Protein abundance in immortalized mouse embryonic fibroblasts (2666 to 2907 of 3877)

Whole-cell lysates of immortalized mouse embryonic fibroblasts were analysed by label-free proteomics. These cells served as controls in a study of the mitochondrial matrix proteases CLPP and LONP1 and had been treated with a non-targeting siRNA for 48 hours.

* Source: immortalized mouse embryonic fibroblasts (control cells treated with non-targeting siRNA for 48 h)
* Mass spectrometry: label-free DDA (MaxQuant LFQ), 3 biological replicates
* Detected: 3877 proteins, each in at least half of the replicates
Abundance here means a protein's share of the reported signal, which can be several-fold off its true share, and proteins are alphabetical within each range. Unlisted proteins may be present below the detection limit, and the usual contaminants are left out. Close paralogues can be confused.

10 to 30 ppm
* Aak1
* Abhd6
* Abitram
* Abt1
* Acadm
* Add3
* Akr1b7
* Ank2
* Apaf1
* Arf6
* Arfgap3
* Arhgap5
* Armh3
* Arrb2
* Asf1a
* Asph
* Atg7
* Bag1
* Bcl2l13
* Brap
* Brcc3
* Carnmt1
* Casc3
* Casp7
* Ccdc12
* Cd44
* Cdc42ep1
* Cdk5
* Cdk7
* Cdkn2aip
* Celf2
* Cert1
* Cetn2
* Cfap36
* Cggbp1
* Chchd4
* Chmp5
* Cisd2
* Clip2
* Cmss1
* Csk
* Ctsl
* Cwc22
* Cxadr
* Cyld
* Dapk3
* Ddr2
* Ddx41
* Degs1
* Dennd10
* Dennd4c
* Dhcr24
* Dmxl1
* Dnaja4
* Dock5
* Dpf2
* Dr1
* Ecsit
* Eif4e2
* Epb41l1
* Epm2aip1
* Epn2
* Espl1
* Etfdh
* Exoc8
* Exosc3
* Exosc8
* Exosc9
* Ezh2
* Fam136a
* Fam177a1
* Fcho2
* Foxk1
* Gabpa
* Gatad2a
* Gcc2
* Gins4
* Git2
* Gla
* Glmn
* Glrx5
* Gosr1
* Gstm2
* Gstt1
* Gstt3
* Hacd3
* Haus7
* Hccs
* Heatr5a
* Hgh1
* Hirip3
* Hmbs
* Ints5
* Ints9
* Ist1
* Jmjd6
* Kctd5
* Kdm3b
* Lamtor2
* Lancl1
* Lemd3
* Lipa
* Llgl1
* Lsm1
* Man2b1
* Mapk8
* Mavs
* Med1
* Med27
* Melk
* Mepce
* Mmgt1
* Mnat1
* Mphosph6
* Mrfap1
* Mrpl1
* Mrpl22
* Mrpl37
* Mrpl4
* Mrpl40
* Mrpl47
* Mrps16
* Mrps31
* Myadm
* Naa20
* Naa40
* Napg
* Ncdn
* Nedd8
* Nexn
* Nfix
* Nit2
* Nmi
* Nol12
* Nop53
* Nqo1
* Nubp1
* Nusap1
* Osgep
* Paf1
* Palm
* Pcyt2
* Pde12
* Phf10
* Phldb1
* Pkn1
* Plcg1
* Polr1d
* Polr2c
* Pon2
* Ppie
* Ppil2
* Ppil3
* Ppil4
* Ppp4r3a
* Pqbp1
* Prkca
* Prmt3
* Prpf18
* Prrc1
* Psmf1
* Psmg2
* Ptgfrn
* Ptpn1
* Q3TQI7 Splicing factor C9orf78 homolog
* Q8C3W1 Uncharacterized protein C1orf198 homolog
* Rad18
* Rala
* Ranbp10
* Rb1cc1
* Rbm42
* Rell1
* Reps1
* Rfk
* Rhot1
* Ric8a
* Rimoc1
* Riok2
* Rnaseh2c
* Rpap1
* Rps6kb1
* Rufy1
* Saal1
* Scamp1
* Scrn2
* Sdcbp
* Septin6
* Shcbp1
* Shoc2
* Sik3
* Slc25a12
* Slc4a7
* Smarcad1
* Sord
* Spag5
* Spcs3
* Spdl1
* Sra1
* Srrm1
* Stam
* Stard4
* Strbp
* Strip1
* Strn4
* Sugp1
* Sumf2
* Suox
* Szrd1
* Tab1
* Tbc1d1
* Tcf20
* Tfip11
* Tia1
* Tlk2
* Tmem109
* Tollip
* Trappc3
* Trmt1
* Trmt10a
* Trmt6
* Ttc39b
* Tubgcp2
* Txn2
* Uaca
* Ube2g2
* Ube2h
* Ube2s
* Ublcp1
* Ubr1
* Ufm1
* Urod
* Vamp7
* Vps13c
* Vps18
* Washc1
* Wdr33
* Wdr44
* Wwc2
* Xrcc1
* Ythdc1
* Zfp36l2
* Znf280c